**metH – Methionine synthase in Bordetella pertussis**

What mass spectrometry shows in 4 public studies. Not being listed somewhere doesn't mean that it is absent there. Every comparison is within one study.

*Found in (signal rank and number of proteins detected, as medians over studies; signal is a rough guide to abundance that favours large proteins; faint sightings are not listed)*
• cultured cells — no. 860 of 1500 (3 studies, 590 to 1100)

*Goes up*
• hfq deletion vs wild type, both in iron-replete medium [Bordetella pertussis Tohama I cultured in Steiner-Scholte medium]: 4.5x (n=4)
• hfq deletion vs wild type, both in iron-depleted medium [Bordetella pertussis Tohama I cultured in Steiner-Scholte medium]: 12x (n=4)

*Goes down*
• iron-depleted vs iron-replete medium, wild type [Bordetella pertussis Tohama I cultured in Steiner-Scholte medium]: 4.6x (n=4)
• iron-depleted vs iron-replete medium, hfq mutant [Bordetella pertussis Tohama I cultured in Steiner-Scholte medium]: 1.7x (n=4)
• JN1 rplN 5'-UTR mutant vs wild type [Bordetella pertussis Tohama I bacterial cells grown in Stainer-Scholte medium]: 1.6x (n=3)